PI 14:0_18:2

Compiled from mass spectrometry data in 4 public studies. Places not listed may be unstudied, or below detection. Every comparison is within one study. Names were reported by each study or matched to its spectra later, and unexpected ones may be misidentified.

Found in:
- fruit (Fragaria x ananassa)	1 study
- leaf (Lactuca sativa)	1 study
- basal ganglia (Mus musculus)	1 study
- cerebellum (Mus musculus)	1 study
- cerebral cortex (Mus musculus)	1 study
- hippocampus (Mus musculus)	1 study
- hypothalamus (Mus musculus)	1 study
- medulla (Mus musculus)	1 study
- midbrain (Mus musculus)	1 study
- olfactory bulb (Mus musculus)	1 study
- pons (Mus musculus)	1 study
- thalamus (Mus musculus)	1 study
- liver (Mus musculus)	1 study

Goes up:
- lauric acid-rich diet vs normal chow, both with vehicle — plasma of female mice with experimental autoimmune encephalomyelitis — 12x (n=9)

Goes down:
- 16 weeks vs 3 weeks old — cerebellum of male and female C57BL/6NCrl mice — 52x (n=16)
- 16 weeks vs 3 weeks old — cerebral cortex of male and female C57BL/6NCrl mice — 8.3x (n=16)
- chronic 10% CCl4 vs olive oil control — liver of adult male mice — 2.4x (n=6)
- acute 1% CCl4 vs olive oil control — liver of adult male mice — 1.8x (n=6)
- acute 5% CCl4 vs olive oil control — liver of adult male mice — 1.6x (n=6)